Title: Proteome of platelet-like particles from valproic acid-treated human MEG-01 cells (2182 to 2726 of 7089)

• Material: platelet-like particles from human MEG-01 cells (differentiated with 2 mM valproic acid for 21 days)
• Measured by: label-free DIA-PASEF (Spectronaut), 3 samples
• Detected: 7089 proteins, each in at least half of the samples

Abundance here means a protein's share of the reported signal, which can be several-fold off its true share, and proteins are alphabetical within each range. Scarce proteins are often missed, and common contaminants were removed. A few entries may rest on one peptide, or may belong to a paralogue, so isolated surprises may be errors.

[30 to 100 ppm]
• 4-aminobutyrate aminotransferase, mitochondrial (ABAT)
• ATP-binding cassette sub-family F member 2 (ABCF2)
• Abl interactor 2 (ABI2)
• Tyrosine-protein kinase ABL1 (ABL1)
• Short-chain specific acyl-CoA dehydrogenase, mitochondrial (ACADS)
• Short/branched chain specific acyl-CoA dehydrogenase, mitochondrial (ACADSB)
• Apoptotic chromatin condensation inducer in the nucleus (ACIN1)
• Acyl-coenzyme A thioesterase 8 (ACOT8)
• Malonate--CoA ligase ACSF3, mitochondrial (ACSF3)
• Acyl-CoA synthetase short-chain family member 3, mitochondrial (ACSS3)
• A disintegrin and metalloproteinase with thrombospondin motifs 4 (ADAMTS4)
• Adenylate cyclase type 4 (ADCY4)
• Alpha-adducin (ADD1)
• Beta-adducin (ADD2)
• 2-aminoethanethiol dioxygenase (ADO)
• ADP-dependent glucokinase (ADPGK)
• ATPase family gene 2 protein homolog B (AFG2B)
• Neuroblast differentiation-associated protein AHNAK (AHNAK)
• Axin interactor, dorsalization-associated protein (AIDA)
• A-kinase anchor protein 12 (AKAP12)
• Aldo-keto reductase family 1 member B10 (AKR1B10)
• Aflatoxin B1 aldehyde reductase member 4 (AKR7L)
• Alpha-aminoadipic semialdehyde dehydrogenase (ALDH7A1)
• Alpha-1,3/1,6-mannosyltransferase ALG2 (ALG2)
• E3 ubiquitin-protein ligase AMFR (AMFR)
• Anaphase-promoting complex subunit 1 (ANAPC1)
• Ankyrin-2 (ANK2)
• Acidic leucine-rich nuclear phosphoprotein 32 family member E (ANP32E)
• AP-1 complex subunit gamma-1 (AP1G1)
• AP-2 complex subunit alpha-2 (AP2A2)
• Amyloid beta A4 precursor protein-binding family B member 1-interacting protein (APBB1IP)
• Apolipoprotein C-I (APOC1)
• Arf-GAP with Rho-GAP domain, ANK repeat and PH domain-containing protein 3 (ARAP3)
• Rho GTPase-activating protein 25 (ARHGAP25)
• Rho guanine nucleotide exchange factor 12 (ARHGEF12)
• E3 ubiquitin-protein ligase ARIH1 (ARIH1)
• ADP-ribosylation factor-like protein 6 (ARL6)
• Armadillo repeat-containing X-linked protein 3 (ARMCX3)
• Actin-related protein 2/3 complex subunit 5 (ARPC5)
• Activating signal cointegrator 1 complex subunit 2 (ASCC2)
• Cysteine protease ATG4B (ATG4B)
• Sodium/potassium-transporting ATPase subunit beta-1 (ATP1B1)
• Ataxin-2-like protein (ATXN2L)
• Galactosylgalactosylxylosylprotein 3-beta-glucuronosyltransferase 3 (B3GAT3)
• BRISC and BRCA1-A complex member 1 (BABAM1)
• BRISC and BRCA1-A complex member 2 (BABAM2)
• Apoptosis regulator BAX (BAX)
• 2-oxoisovalerate dehydrogenase subunit alpha, mitochondrial (BCKDHA)
• Apoptosis regulator Bcl-2 (BCL2)
• BET1 homolog (BET1)
• BMP-2-inducible protein kinase (BMP2K)
• Ribosome biogenesis protein BMS1 homolog (BMS1)
• Ribosome biogenesis protein BRX1 homolog (BRIX1)
• BRO1 domain-containing protein BROX (BROX)
• Peregrin (BRPF1)
• Transcription factor BTF3 (BTF3)
• UPF0598 protein C8orf82 (C8orf82)
• Carbonic anhydrase-related protein (CA8)
• Calcium-binding protein 39 (CAB39)
• Calcium/calmodulin-dependent protein kinase type II subunit gamma (CAMK2G)
• Macrophage-capping protein (CAPG)
• Caspase recruitment domain-containing protein 8 (CARD8)
• Caspase-3 (CASP3)
• Caveolin-1 (CAV1)
• E3 ubiquitin-protein ligase CBL (CBL)
• Chromobox protein homolog 3 (CBX3)
• Cell division cycle and apoptosis regulator protein 1 (CCAR1)
• Coiled-coil domain-containing protein 124 (CCDC124)
• Membrane cofactor protein (CD46)
• HLA class II histocompatibility antigen gamma chain (CD74)
• Cell division cycle protein 16 homolog (CDC16)
• Cyclin-dependent kinase 17 (CDK17)
• Cyclin-dependent kinase 2 (CDK2)
• Cyclin-dependent kinase 6 (CDK6)
• CCAAT/enhancer-binding protein zeta (CEBPZ)
• CUGBP Elav-like family member 2 (CELF2)
• Cell surface hyaluronidase CEMIP2 (CEMIP2)
• Small ribosomal subunit protein mS37 (CHCHD1)
• MICOS complex subunit MIC25 (CHCHD6)
• Charged multivesicular body protein 1a (CHMP1A)
• Charged multivesicular body protein 2a (CHMP2A)
• Charged multivesicular body protein 3 (CHMP3)
• Charged multivesicular body protein 6 (CHMP6)
• CLIP-associating protein 1 (CLASP1)
• Polyribonucleotide 5'-hydroxyl-kinase Clp1 (CLP1)
• ATP-dependent clpX-like chaperone, mitochondrial (CLPX)
• Clathrin light chain A (CLTA)
• Calponin-2 (CNN2)
• CB1 cannabinoid receptor-interacting protein 1 (CNRIP1)
• Cytochrome c oxidase assembly factor 3 homolog, mitochondrial (COA3)
• COMM domain-containing protein 1 (COMMD1)
• Catechol O-methyltransferase (COMT)
• COP9 signalosome complex subunit 5 (COPS5)
• COP9 signalosome complex subunit 6 (COPS6)
• COP9 signalosome complex subunit 8 (COPS8)
• 2-methoxy-6-polyprenyl-1,4-benzoquinol methylase, mitochondrial (COQ5)
• Ubiquinone biosynthesis protein COQ9, mitochondrial (COQ9)
• Copine-8 (CPNE8)
• Carboxypeptidase Q (CPQ)
• Cleavage and polyadenylation specificity factor subunit 3 (CPSF3)
• Probable serine carboxypeptidase CPVL (CPVL)
• Carnitine O-acetyltransferase (CRAT)
• Crk-like protein (CRKL)
• Cytokine receptor-like factor 3 (CRLF3)
• Casein kinase I isoform alpha (CSNK1A1)
• Casein kinase I isoform gamma-3 (CSNK1G3)
• Cystathionine gamma-lyase (CTH)
• Procathepsin L (CTSL)
• Cathepsin S (CTSS)
• Cullin-4B (CUL4B)
• Cytochrome b-245 chaperone 1 (CYBC1)
• CYFIP-related Rac1 interactor A (CYRIA)
• Dolichyl-diphosphooligosaccharide--protein glycosyltransferase subunit DAD1 (DAD1)
• Death-associated protein kinase 3 (DAPK3)
• Drebrin-like protein (DBNL)
• Dynactin subunit 4 (DCTN4)
• DCN1-like protein 3 (DCUN1D3)
• Protein DDI1 homolog 2 (DDI2)
• DDRGK domain-containing protein 1 (DDRGK1)
• ATP-dependent RNA helicase DDX19A (DDX19A)
• Probable ATP-dependent RNA helicase DDX20 (DDX20)
• Probable ATP-dependent RNA helicase DDX27 (DDX27)
• Probable ATP-dependent RNA helicase DDX47 (DDX47)
• Probable ATP-dependent RNA helicase DDX53 (DDX53)
• Protein DEK (DEK)
• Diacylglycerol O-acyltransferase 1 (DGAT1)
• Deoxyguanosine kinase, mitochondrial (DGUOK)
• Dihydroorotate dehydrogenase (quinone), mitochondrial (DHODH)
• Pre-mRNA-splicing factor ATP-dependent RNA helicase PRP16 (DHX38)
• Exosome complex exonuclease RRP44 (DIS3)
• ATP synthase subunit s, mitochondrial (DMAC2L)
• DnaJ homolog subfamily C member 13 (DNAJC13)
• DnaJ homolog subfamily C member 2 (DNAJC2)
• DnaJ homolog subfamily C member 3 (DNAJC3)
• DnaJ homolog subfamily C member 9 (DNAJC9)
• DNA (cytosine-5)-methyltransferase 1 (DNMT1)
• Dedicator of cytokinesis protein 11 (DOCK11)
• Dedicator of cytokinesis protein 6 (DOCK6)
• Protein C-mannosyl-transferase DPY19L1 (DPY19L1)
• D-aminoacyl-tRNA deacylase 1 (DTD1)
• Dual specificity protein phosphatase 23 (DUSP23)
• Cytoplasmic dynein 1 light intermediate chain 2 (DYNC1LI2)
• Endothelin-converting enzyme 1 (ECE1)
• Proteasome adapter and scaffold protein ECM29 (ECPAS)
• ER degradation-enhancing alpha-mannosidase-like protein 3 (EDEM3)
• Selenocysteine-specific elongation factor (EEFSEC)
• Eukaryotic translation initiation factor 1b (EIF1B)
• Translation initiation factor eIF2B subunit epsilon (EIF2B5)
• Eukaryotic translation initiation factor 3 subunit K (EIF3K)
• Eukaryotic translation initiation factor 4E type 2 (EIF4E2)
• EARP and GARP complex-interacting protein 1 (EIPR1)
• Very long chain fatty acid elongase 5 (ELOVL5)
• ER membrane protein complex subunit 10 (EMC10)
• ER membrane protein complex subunit 2 (EMC2)
• Echinoderm microtubule-associated protein-like 4 (EML4)
• Band 4.1-like protein 3 (EPB41L3)
• ERI1 exoribonuclease 3 (ERI3)
• Electron transfer flavoprotein regulatory factor 1 (ETFRF1)
• Exocyst complex component 2 (EXOC2)
• Exosome complex component MTR3 (EXOSC6)
• Exostosin-like 2 (EXTL2)
• Protein FAM210A (FAM210A)
• Uncharacterized protein FAM241A (FAM241A)
• Protein FAM91A1 (FAM91A1)
• Phenylalanine--tRNA ligase, mitochondrial (FARS2)
• RNA 2'-O-methyltransferase FBLL1 (FBLL1)
• Low affinity immunoglobulin gamma Fc region receptor II-a (FCGR2A)
• Farnesyl pyrophosphate synthase (FDPS)
• Four and a half LIM domains protein 3 (FHL3)
• FH1/FH2 domain-containing protein 1 (FHOD1)
• FLYWCH-type zinc finger-containing protein 1 (FLYWCH1)
• Fragile X messenger ribonucleoprotein 1 (FMR1)
• Protein furry homolog-like (FRYL)
• FUN14 domain-containing protein 2 (FUNDC2)
• Frataxin, mitochondrial (FXN)
• Lysosomal alpha-glucosidase (GAA)
• Large ribosomal subunit protein mL64 (GADD45GIP1)
• Galactokinase (GALK1)
• Guanylate-binding protein 5 (GBP5)
• Growth/differentiation factor 15 (GDF15)
• Glycine dehydrogenase (decarboxylating), mitochondrial (GLDC)
• Glyoxalase domain-containing protein 4 (GLOD4)
• Guanine nucleotide-binding protein subunit beta-4 (GNB4)
• Glucosamine 6-phosphate N-acetyltransferase (GNPNAT1)
• Golgi-associated PDZ and coiled-coil motif-containing protein (GOPC)
• Glycerol-3-phosphate dehydrogenase 1-like protein (GPD1L)
• Gephyrin (GPHN)
• GRB2-related adapter protein 2 (GRAP2)
• G-rich sequence factor 1 (GRSF1)
• General transcription factor IIF subunit 1 (GTF2F1)
• Glycogen [starch] synthase, muscle (GYS1)
• Hydroxyacylglutathione hydrolase, mitochondrial (HAGH)
• Histidine--tRNA ligase, mitochondrial (HARS2)
• HAUS augmin-like complex subunit 6 (HAUS6)
• Host cell factor 1 (HCFC1)
• Hepatocyte growth factor-regulated tyrosine kinase substrate (HGS)
• HIG1 domain family member 1A, mitochondrial (HIGD1A)
• Adenosine 5'-monophosphoramidase HINT2 (HINT2)
• Hemicentin-1 (HMCN1)
• High mobility group nucleosome-binding domain-containing protein 4 (HMGN4)
• Heme oxygenase 2 (HMOX2)
• ICOS ligand (ICOSLG)
• Immunoglobulin-binding protein 1 (IGBP1)
• Insulin-like growth factor 1 receptor (IGF1R)
• Immunoglobulin kappa variable 3-20 (IGKV3-20)
• Interleukin-18 (IL18)
• Interleukin-1 receptor accessory protein (IL1RAP)
• 2-hydroxyacyl-CoA lyase 2 (ILVBL)
• U3 small nucleolar ribonucleoprotein protein IMP3 (IMP3)
• Importin-11 (IPO11)
• Inter-alpha-trypsin inhibitor heavy chain H3 (ITIH3)
• Protein ITPRID2 (ITPRID2)
• Protein IWS1 homolog (IWS1)
• Protein jagunal homolog 1 (JAGN1)
• Bifunctional arginine demethylase and lysyl-hydroxylase JMJD6 (JMJD6)
• Junction plakoglobin (JUP)
• Katanin p60 ATPase-containing subunit A-like 2 (KATNAL2)
• Uncharacterized protein KIAA2013 (KIAA2013)
• Kinesin-like protein KIF21B (KIF21B)
• Importin subunit alpha-4 (KPNA3)
• Keratin, type I cytoskeletal 19 (KRT19)
• Laminin subunit beta-1 (LAMB1)
• Glutathione S-transferase LANCL1 (LANCL1)
• Lysosomal-associated transmembrane protein 4B (LAPTM4B)
• Lysosomal-associated transmembrane protein 5 (LAPTM5)
• Ribosomal biogenesis protein LAS1L (LAS1L)
• Delta(14)-sterol reductase LBR (LBR)
• Galectin-8 (LGALS8)
• LIM domain and actin-binding protein 1 (LIMA1)
• Leucyl-cystinyl aminopeptidase (LNPEP)
• Leucine-rich repeat and calponin homology domain-containing protein 1 (LRCH1)
• U6 snRNA-associated Sm-like protein LSm2 (LSM2)
• Lanosterol synthase (LSS)
• E3 ubiquitin-protein ligase listerin (LTN1)
• Putative RNA-binding protein Luc7-like 1 (LUC7L)
• Acyl-protein thioesterase 2 (LYPLA2)
• Lysozyme C (LYZ)
• Dual specificity mitogen-activated protein kinase kinase 4 (MAP2K4)
• Mitogen-activated protein kinase 14 (MAPK14)
• MAP kinase-activated protein kinase 2 (MAPKAPK2)
• Megakaryocyte-associated tyrosine-protein kinase (MATK)
• Membrane-bound glycerophospholipid O-acyltransferase 2 (MBOAT2)
• Malonyl-CoA-acyl carrier protein transacylase, mitochondrial (MCAT)
• DNA replication licensing factor MCM2 (MCM2)
• DNA replication licensing factor MCM4 (MCM4)
• Mediator of DNA damage checkpoint protein 1 (MDC1)
• Mediator of RNA polymerase II transcription subunit 27 (MED27)
• Protein MEMO1 (MEMO1)
• eEF1A lysine and N-terminal methyltransferase (METTL13)
• MICOS complex subunit MIC13 (MICOS13)
• Mesoderm induction early response protein 1 (MIER1)
• Multiple inositol polyphosphate phosphatase 1 (MINPP1)
• MAP kinase-interacting serine/threonine-protein kinase 1 (MKNK1)
• Corrinoid adenosyltransferase MMAB (MMAB)
• Helicase MOV-10 (MOV10)
• Mitochondrial pyruvate carrier 1 (MPC1)
• 3-mercaptopyruvate sulfurtransferase (MPST)
• Maestro heat-like repeat-containing protein family member 1 (MROH1)
• Large ribosomal subunit protein uL16m (MRPL16)
• Large ribosomal subunit protein bL17m (MRPL17)
• Large ribosomal subunit protein uL2m (MRPL2)
• Large ribosomal subunit protein bL28m (MRPL28)
• Large ribosomal subunit protein mL38 (MRPL38)
• Large ribosomal subunit protein uL4m (MRPL4)
• Large ribosomal subunit protein mL40 (MRPL40)
• Large ribosomal subunit protein mL43 (MRPL43)
• Large ribosomal subunit protein mL45 (MRPL45)
• Large ribosomal subunit protein mL49 (MRPL49)
• Small ribosomal subunit protein uS12m (MRPS12)
• Large ribosomal subunit protein mL66 (MRPS18A)
• Small ribosomal subunit protein bS21m (MRPS21)
• Small ribosomal subunit protein uS5m (MRPS5)
• Ribosome-recycling factor, mitochondrial (MRRF)
• Metallothionein-2 (MT2A/MT1G/MT1X)
• S-methyl-5'-thioadenosine phosphorylase (MTAP)
• Mitochondrial fission regulator 1-like (MTFR1L)
• Exosome RNA helicase MTR4 (MTREX)
• Peptide chain release factor 1-like, mitochondrial (MTRF1L)
• Multivesicular body subunit 12A (MVB12A)
• Unconventional myosin-XVIIIa (MYO18A)
• Alpha-N-acetylgalactosaminidase (NAGA)
• RNA cytidine acetyltransferase (NAT10)
• F-box only protein 50 (NCCRP1)
• Neutral cholesterol ester hydrolase 1 (NCEH1)
• SH2/SH3 adapter protein NCK1 (NCK1)
• Nicastrin (NCSTN)
• Protein NDRG2 (NDRG2)
• NADH dehydrogenase [ubiquinone] 1 alpha subcomplex assembly factor 4 (NDUFAF4)
• NADH dehydrogenase [ubiquinone] 1 beta subcomplex subunit 1 (NDUFB1)
• NADH dehydrogenase [ubiquinone] iron-sulfur protein 6, mitochondrial (NDUFS6)
• Serine/threonine-protein kinase Nek9 (NEK9)
• Sialidase-1 (NEU1)
• NHL repeat-containing protein 2 (NHLRC2)
• MKI67 FHA domain-interacting nucleolar phosphoprotein (NIFK)
• Putative nucleoside diphosphate kinase (NME2P1)
• Glycylpeptide N-tetradecanoyltransferase 2 (NMT2)
• Nucleolar protein 10 (NOL10)
• U3 small nucleolar RNA-associated protein NOL7 (NOL7)
• Polynucleotide 5'-hydroxyl-kinase NOL9 (NOL9)
• Nucleolar protein 14 (NOP14)
• Neurogenic locus notch homolog protein 2 (NOTCH2)
• Neuroplastin (NPTN)
• Ribosyldihydronicotinamide dehydrogenase [quinone] (NQO2)
• NSFL1 cofactor p47 (NSFL1C)
• 5'(3')-deoxyribonucleotidase, cytosolic type (NT5C)
• 5'-nucleotidase domain-containing protein 2 (NT5DC2)
• Diphosphoinositol polyphosphate phosphohydrolase 1 (NUDT3)
• Diphosphoinositol polyphosphate phosphohydrolase 2 (NUDT4)
• Nuclear pore complex protein Nup107 (NUP107)
• Nuclear pore membrane glycoprotein 210 (NUP210)
• Nucleoporin Nup43 (NUP43)
• Protein O-GlcNAcase (OGA)
• Opioid growth factor receptor (OGFR)
• Origin recognition complex subunit 2 (ORC2)
• Protein OS-9 (OS9)
• Oxysterol-binding protein-related protein 8 (OSBPL8)
• Oxidation resistance protein 1 (OXR1)
• Polyadenylate-binding protein 4-like (PABPC4L)
• Polyadenylate-binding protein 2 (PABPN1)
• Phosphofurin acidic cluster sorting protein 1 (PACS1)
• Polyadenylate-binding protein-interacting protein 1 (PAIP1)
• p21-activated protein kinase-interacting protein 1 (PAK1IP1)
• Poly(A) polymerase alpha (PAPOLA)
• Probable proline--tRNA ligase, mitochondrial (PARS2)
• Beta-parvin (PARVB)
• Pyruvate carboxylase, mitochondrial (PC)
• Ethanolamine-phosphate cytidylyltransferase (PCYT2)
• PDZ and LIM domain protein 7 (PDLIM7)
• [Pyruvate dehydrogenase [acetyl-transferring]]-phosphatase 1, mitochondrial (PDP1)
• Plasmanylethanolamine desaturase 1 (PEDS1)
• Protein pelota homolog (PELO)
• Peroxisomal membrane protein 11B (PEX11B)
• Peroxisomal membrane protein PEX14 (PEX14)
• Prefoldin subunit 1 (PFDN1)
• 6-phosphofructo-2-kinase/fructose-2,6-bisphosphatase 4 (PFKFB4)
• PHD finger-like domain-containing protein 5A (PHF5A)
• GPI-anchor transamidase (PIGK)
• Peptidyl-prolyl cis-trans isomerase NIMA-interacting 4 (PIN4)
• Phosphatidylinositol transfer protein beta isoform (PITPNB)
• Urokinase-type plasminogen activator (PLAU)
• 1-phosphatidylinositol 4,5-bisphosphate phosphodiesterase beta-2 (PLCB2)
• 1-phosphatidylinositol 4,5-bisphosphate phosphodiesterase gamma-2 (PLCG2)
• Perilipin-2 (PLIN2)
• Procollagen-lysine,2-oxoglutarate 5-dioxygenase 2 (PLOD2)
• Plastin-1 (PLS1)
• Phosphomannomutase 2 (PMM2)
• Probable thioesterase PNKD (PNKD)
• Calcium-independent phospholipase A2-gamma (PNPLA8)
• GDP-fucose protein O-fucosyltransferase 1 (POFUT1)
• DNA-directed RNA polymerase I subunit RPA2 (POLR1B)
• DNA-directed RNA polymerase I subunit RPA49 (POLR1E)
• DNA-directed RNA polymerase I subunit RPA43 (POLR1F)
• DNA-directed RNA polymerase II subunit RPB2 (POLR2B)
• DNA-directed RNA polymerase II subunit RPB3 (POLR2C)
• DNA-directed RNA polymerase, mitochondrial (POLRMT)
• Ribonucleases P/MRP protein subunit POP1 (POP1)
• Amidophosphoribosyltransferase (PPAT)
• Peptidyl-prolyl cis-trans isomerase C (PPIC)
• Peptidyl-prolyl cis-trans isomerase D (PPID)
• Protein phosphatase 1 regulatory subunit 12A (PPP1R12A)
• Protein phosphatase 1 regulatory subunit 12C (PPP1R12C)
• Neurabin-2 (PPP1R9B)
• Serine/threonine-protein phosphatase 6 regulatory subunit 1 (PPP6R1)
• Serine/threonine-protein phosphatase 6 regulatory subunit 3 (PPP6R3)
• Peroxiredoxin-2 (PRDX2)
• cAMP-dependent protein kinase catalytic subunit beta (PRKACB)
• Protein kinase C epsilon type (PRKCE)
• Serine/threonine-protein kinase D2 (PRKD2)
• Interferon-inducible double-stranded RNA-dependent protein kinase activator A (PRKRA)
• Phosphoribosyl pyrophosphate synthase-associated protein 2 (PRPSAP2)
• Protein PRRC2A (PRRC2A)
• Protein PRRC2C (PRRC2C)
• Phosphoserine aminotransferase (PSAT1)
• Proteasome subunit beta type-7 (PSMB7)
• Proteasome activator complex subunit 4 (PSME4)
• Proteasome assembly chaperone 1 (PSMG1)
• Proline-serine-threonine phosphatase-interacting protein 2 (PSTPIP2)
• Focal adhesion kinase 1 (PTK2)
• Prothymosin alpha (PTMA)
• Protein tyrosine phosphatase type IVA 2 (PTP4A2)
• Receptor-type tyrosine-protein phosphatase alpha (PTPRA)
• Peptidyl-tRNA hydrolase (PTRH1)
• Pumilio homolog 1 (PUM1)
• Pumilio homolog 3 (PUM3)
• KH domain-containing RNA-binding protein QKI (QKI)
• Nicotinate-nucleotide pyrophosphorylase [carboxylating] (QPRT)
• Ras-related protein Rab-11A (RAB11A)
• Ras-related protein Rab-22A (RAB22A)
• Ras-related protein Rab-23 (RAB23)
• Ras-related protein Rab-24 (RAB24)
• Ras-related protein Rab-27B (RAB27B)
• Ras-related protein Rab-6C (RAB6C)
• Ras-related protein Rab-8B (RAB8B)
• Rab-like protein 6 (RABL6)
• mRNA export factor RAE1 (RAE1)
• Ral GTPase-activating protein subunit alpha-2 (RALGAPA2)
• E3 SUMO-protein ligase RanBP2 (RANBP2)
• Ras GTPase-activating protein 1 (RASA1)
• Retinoblastoma-associated protein (RB1)
• RNA-binding protein 10 (RBM10)
• RNA-binding protein 14 (RBM14)
• Splicing factor 45 (RBM17)
• RNA-binding protein 4B (RBM4B)
• Reticulocalbin-3 (RCN3)
• Reticulophagy regulator 3 (RETREG3)
• Raftlin (RFTN1)
• Regucalcin (RGN)
• Regulator of G-protein signaling 10 (RGS10)
• GTP-binding protein Rheb (RHEB)
• Receptor-interacting serine/threonine-protein kinase 1 (RIPK1)
• Rho-associated protein kinase 1 (ROCK1)
• Rho-associated protein kinase 2 (ROCK2)
• Ribosome production factor 2 homolog (RPF2)
• Ribosomal protein uL24-like (RPL26L1)
• Small ribosomal subunit protein eS4, Y isoform 1 (RPS4Y1)
• Ribosomal protein S6 kinase beta-1 (RPS6KB1)
• Regulatory-associated protein of mTOR (RPTOR)
• RRP12-like protein (RRP12)
• U3 small nucleolar RNA-interacting protein 2 (RRP9)
• Ribosome biogenesis regulatory protein homolog (RRS1)
• Reticulon-2 (RTN2)
• Reticulon-4 receptor-like 2 (RTN4RL2)
• Sterile alpha motif domain-containing protein 9 (SAMD9)
• Deoxynucleoside triphosphate triphosphohydrolase SAMHD1 (SAMHD1)
• Store-operated calcium entry-associated regulatory factor (SARAF)
• Ribosome maturation protein SBDS (SBDS)
• SR-related and CTD-associated factor 4 (SCAF4)
• Selenocysteine lyase (SCLY)
• N-terminal kinase-like protein (SCYL1)
• SCY1-like protein 2 (SCYL2)
• Stromal cell-derived factor 2-like protein 1 (SDF2L1)
• Signal peptidase complex catalytic subunit SEC11C (SEC11C)
• Semaphorin-7A (SEMA7A)
• Selenide, water dikinase 2 (SEPHS2)
• Septin-6 (SEPTIN6)
• Heparin cofactor 2 (SERPIND1)
• Glia-derived nexin (SERPINE2)
• SH3 domain-binding protein 1 (SH3BP1)
• Endophilin-B2 (SH3GLB2)
• Solute carrier family 12 member 5 (SLC12A5)
• Solute carrier family 12 member 6 (SLC12A6)
• Kidney mitochondrial carrier protein 1 (SLC25A30)
• Zinc transporter 7 (SLC30A7)
• Adenosine 3'-phospho 5'-phosphosulfate transporter 1 (SLC35B2)
• Solute carrier family 35 member E1 (SLC35E1)
• Stromal membrane-associated protein 1 (SMAP1)
• SWI/SNF complex subunit SMARCC2 (SMARCC2)
• Alpha-synuclein (SNCA)
• U1 small nuclear ribonucleoprotein A (SNRPA)
• Sortilin (SORT1)
• Son of sevenless homolog 1 (SOS1)
• Nuclear autoantigen Sp-100 (SP100)
• Sequestosome-1 (SQSTM1)
• Sorcin (SRI)
• Signal recognition particle receptor subunit alpha (SRPRA)
• Serine/arginine repetitive matrix protein 2 (SRRM2)
• Signal transducer and activator of transcription 5B (STAT5B)
• Serine/threonine-protein kinase 38-like (STK38L)
• STE20/SPS1-related proline-alanine-rich protein kinase (STK39)
• Striatin (STRN)
• E3 ubiquitin-protein ligase CHIP (STUB1)
• Syntaxin-3 (STX3)
• Syntaxin-binding protein 5 (STXBP5)
• Small ubiquitin-related modifier 1 (SUMO1)
• Small ubiquitin-related modifier 2 (SUMO2)
• SUN domain-containing protein 2 (SUN2)
• Tyrosine-protein kinase SYK (SYK)
• Transforming acidic coiled-coil-containing protein 1 (TACC1)
• TBC1 domain family member 13 (TBC1D13)
• TBC1 domain family member 4 (TBC1D4)
• Serine/threonine-protein kinase TBK1 (TBK1)
• Transducin beta-like protein 2 (TBL2)
• TATA box-binding protein-like 1 (TBPL1)
• Trichohyalin (TCHH)
• Tudor and KH domain-containing protein (TDRKH)
• Testis-expressed protein 10 (TEX10)
• Transforming growth factor beta-1 proprotein (TGFB1)
• Thrombospondin-4 (THBS4)
• Probable tRNA(His) guanylyltransferase (THG1L)
• THO complex subunit 2 (THOC2)
• THO complex subunit 5 (THOC5)
• Thimet oligopeptidase (THOP1)
• THUMP domain-containing protein 1 (THUMPD1)
• Mitochondrial import inner membrane translocase subunit Tim22 (TIMM22)
• Mitochondrial import inner membrane translocase subunit Tim29 (TIMM29)
• Mitochondrial import inner membrane translocase subunit Tim8 A (TIMM8A)
• Complex I assembly factor TIMMDC1, mitochondrial (TIMMDC1)
• Transmembrane 9 superfamily member 3 (TM9SF3)
• Transmembrane 9 superfamily member 4 (TM9SF4)
• Transmembrane emp24 domain-containing protein 3 (TMED3)
• Transmembrane protein 104 (TMEM104)
• Transmembrane protein 163 (TMEM163)
• Tumor necrosis factor receptor superfamily member 10B (TNFRSF10B)
• Transportin-2 (TNPO2)
• Transportin-3 (TNPO3)
• Target of EGR1 protein 1 (TOE1)
• Mitochondrial import receptor subunit TOM40B (TOMM40L)
• EKC/KEOPS complex subunit TP53RK (TP53RK)
• Nucleoprotein TPR (TPR)
• Telomerase RNA component interacting RNase (TRIR)
• CCA tRNA nucleotidyltransferase 1, mitochondrial (TRNT1)
• Transient receptor potential cation channel subfamily V member 2 (TRPV2)
• Translin-associated protein X (TSNAX)
• Tetratricopeptide repeat protein 7B (TTC7B)
• Tetratricopeptide repeat protein 9C (TTC9C)
• Titin (TTN)
• Tubulin beta-8 chain (TUBB8)
• Alpha-taxilin (TXLNA)
• Thioredoxin, mitochondrial (TXN2)
• Thioredoxin reductase 1, cytoplasmic (TXNRD1)
• Non-receptor tyrosine-protein kinase TYK2 (TYK2)
• UDP-N-acetylhexosamine pyrophosphorylase (UAP1)
• Ubiquitin-like modifier-activating enzyme 5 (UBA5)
• Ubiquitin-like modifier-activating enzyme 7 (UBA7)
• Ubiquitin-associated domain-containing protein 1 (UBAC1)
• Ubiquitin-associated and SH3 domain-containing protein A (UBASH3A)
• (E3-independent) E2 ubiquitin-conjugating enzyme (UBE2O)
• Ubiquitin conjugation factor E4 A (UBE4A)
• Ubiquilin-4 (UBQLN4)
• UBX domain-containing protein 4 (UBXN4)
• E3 UFM1-protein ligase 1 (UFL1)
• Ubiquinol-cytochrome c reductase complex assembly factor 1 (UQCC1)
• Cytochrome b-c1 complex subunit 9 (UQCR10)
• Ubiquitin carboxyl-terminal hydrolase 24 (USP24)
• Ubiquitin carboxyl-terminal hydrolase 39 (USP39)
• U3 small nucleolar RNA-associated protein 4 homolog (UTP4)
• U3 small nucleolar RNA-associated protein 6 homolog (UTP6)
• Variable charge X-linked protein 1 (VCX/VCX3B/VCX2/…)
• Spermatogenesis-defective protein 39 homolog (VIPAS39)
• Vacuolar ATPase assembly integral membrane protein VMA21 (VMA21)
• Vacuole membrane protein 1 (VMP1)
• Vacuolar protein sorting-associated protein 18 homolog (VPS18)
• Vacuolar protein sorting-associated protein 26A (VPS26A)
• Vacuolar protein sorting-associated protein 37B (VPS37B)
• Vacuolar protein sorting-associated protein VTA1 homolog (VTA1)
• von Willebrand factor A domain-containing protein 8 (VWA8)
• WD repeat and FYVE domain-containing protein 1 (WDFY1)
• WD repeat-containing protein 11 (WDR11)
• WD repeat-containing protein 26 (WDR26)
• WD repeat-containing protein 36 (WDR36)
• WD repeat-containing protein 47 (WDR47)
• WD repeat-containing protein 75 (WDR75)
• Exportin-T (XPOT)
• Zinc finger and BTB domain-containing protein 40 (ZBTB40)
• Zinc finger protein 354B (ZNF354B)